EMG1 (Ribosomal RNA small subunit methyltransferase NEP1), Saccharomyces cerevisiae

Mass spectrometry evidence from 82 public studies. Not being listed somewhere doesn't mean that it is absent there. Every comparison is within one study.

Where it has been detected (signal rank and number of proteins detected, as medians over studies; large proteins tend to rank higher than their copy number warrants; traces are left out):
cultured cells  rank 1100 of 3300 (70 studies, middle half 810 to 1300)
meiotic cells  rank 1300 of 2600 (1 study)
colonies  rank 1300 of 2500 (1 study)

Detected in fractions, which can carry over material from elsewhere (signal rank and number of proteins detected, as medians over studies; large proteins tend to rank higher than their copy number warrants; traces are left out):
cultured cells, 78,000 g pellet  rank 280 of 2800 (1 study)
cultured cells, 24,000 g pellet  rank 400 of 3400 (1 study)
cultured cells, crude membranes  rank 470 of 3500 (1 study)
cultured cells, nucleus  rank 470 of 3400 (1 study)
cultured cells, pellet fraction (high molecular weight complexes)  rank 240 of 830 (1 study)
cultured cells, 12,000 g pellet  rank 540 of 3600 (1 study)
cultured cells, chromatin  rank 660 of 4300 (2 studies, 450 to 870)
cultured cells, 1,000 g pellet  rank 690 of 3900 (1 study)
cultured cells, 6,000 g pellet  rank 720 of 4000 (1 study)
cultured cells, soluble fraction  rank 660 of 2700 (2 studies, 610 to 710)
cultured cells, insoluble fraction  rank 680 of 2800 (1 study)
cultured cells, mitochondria  rank 700 of 3000 (1 study)
cultured cells, 3,000 g pellet  rank 840 of 3900 (1 study)
cultured cells, cytosol  rank 740 of 2600 (1 study)

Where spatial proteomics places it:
nucleus  yeast cells

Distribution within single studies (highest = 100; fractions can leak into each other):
fractions of cultured cells: crude membranes 100, whole 63, carbonate-washed membranes 24, ER membranes, Rtn1 immunoisolation 19
fractions of cultured cells: 78,000 g pellet 100, 24,000 g pellet 67, 1,000 g pellet 54, 12,000 g pellet 52, down to cytosol 31

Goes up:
2 h recovery vs YPE growth, wild type [Saccharomyces cerevisiae cells]: 1.6-fold (n=3)

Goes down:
tunicamycin (4 h) vs untreated [wild-type Saccharomyces cerevisiae cells grown in SCD medium]: 1.7-fold (n=4)
Zeocin vs untreated, in wild-type cells [chromatin fraction of alpha-factor G1-arrested Saccharomyces cerevisiae cells]: 1.9-fold (n=3)
42 °C for 60 min vs 25 °C, wild type [Saccharomyces cerevisiae cells]: 1.8-fold (n=3)
42 °C for 60 min vs 25 °C, Hsf1-depleted Msn2/4-deleted cells [Saccharomyces cerevisiae cells]: 2.5-fold (n=3)
42 °C for 30 min vs 25 °C, Hsf1-depleted Msn2/4-deleted cells [Saccharomyces cerevisiae anchor-away strain cells]: 1.7-fold (n=3)
prior heat shock vs no heat shock, 1 h glucose starvation [haploid Saccharomyces cerevisiae cells grown in SCD medium]: 1.6-fold (n=4)

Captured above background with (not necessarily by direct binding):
eGFP-Atg8 pull-down (wild-type Ede1) vs untagged control [anti-GFP pull-downs from rapamycin-treated Saccharomyces cerevisiae cells]: 9.5-fold (n=4)
eGFP-Atg8 pull-down (Ede1 AIM mutant) vs untagged control [anti-GFP pull-downs from rapamycin-treated Saccharomyces cerevisiae cells]: 16-fold (n=4)
Dhh1-TAP pull-down vs total extract [TAP-tag purifications from Saccharomyces cerevisiae cells vs total protein extract of Saccharomyces cerevisiae cells]: 3.2-fold (n=3)
Lsm1-TAP pull-down vs total extract [TAP-tag purifications from Saccharomyces cerevisiae cells vs total protein extract of Saccharomyces cerevisiae cells]: 5.3-fold (n=3)
Pab1-TAP pull-down vs total extract [TAP-tag purifications from Saccharomyces cerevisiae cells vs total protein extract of Saccharomyces cerevisiae cells]: 5.1-fold (n=3)
Pwp2-GFP pull-down vs GFP alone, both with empty vector [GFP-Trap pull-downs from baker's yeast cells]: quantified only in Pwp2 ev (n=4)
Pwp2-GFP pull-down vs GFP alone, both with b2-DHFR clogger induced [GFP-Trap pull-downs from baker's yeast cells]: quantified only in Pwp2 clogger (n=4)
Utp18-GFP pull-down vs GFP alone, both with empty vector [GFP-Trap pull-downs from baker's yeast cells]: quantified only in Utp18 ev (n=4)
Utp18-GFP pull-down vs GFP alone, both with b2-DHFR clogger induced [GFP-Trap pull-downs from baker's yeast cells]: quantified only in Utp18 clogger (n=4)

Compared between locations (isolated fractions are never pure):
pellet vs supernatant fraction, unstressed [high-speed sedimentation fractions of cross-linked lysate of Saccharomyces cerevisiae cells expressing Myc-tagged Tpk3]: 7.5-fold higher (n=3)
Elo3-isolated ER membranes vs whole cell lysate [Saccharomyces cerevisiae cells expressing Elo3 bait grown in SCD complete medium]: 2.8-fold lower (n=3)
Rtn1-isolated ER membranes vs whole cell lysate [Saccharomyces cerevisiae cells expressing Rtn1 bait grown in SCD complete medium]: 2.5-fold lower (n=3)